== Trypanosoma cruzi T-complex protein 1 subunit epsilon (C4B63_17g90) [A0A2V2VNH3] ==

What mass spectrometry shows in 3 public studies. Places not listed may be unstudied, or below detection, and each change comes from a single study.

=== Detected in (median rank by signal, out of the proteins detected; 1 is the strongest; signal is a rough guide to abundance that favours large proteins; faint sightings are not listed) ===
  cultured cells; no. 35 of 3200 (1 study)
  cultured cells (Trypanosoma cruzi with Rattus norvegicus); no. 83 of 3100 (1 study)
  trypomastigotes; no. 220 of 2300 (1 study)

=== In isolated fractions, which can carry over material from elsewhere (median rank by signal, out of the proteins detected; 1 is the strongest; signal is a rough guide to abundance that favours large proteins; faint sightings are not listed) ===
  cultured cells, soluble fraction; no. 260 of 2000 (1 study)

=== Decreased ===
  metacyclic trypomastigotes vs epimastigotes, in Trypanosoma cruzi Sylvio X10 metacyclic trypomastigotes purified from culture vs Trypanosoma cruzi Sylvio X10 epimastigotes from axenic culture: 1.6× (n=4)
  amastigotes vs epimastigotes, in Trypanosoma cruzi Sylvio X10 amastigotes purified from infected H9-C2 cardiomyocyte cultures vs Trypanosoma cruzi Sylvio X10 epimastigotes from axenic culture: 1.4× (n=4)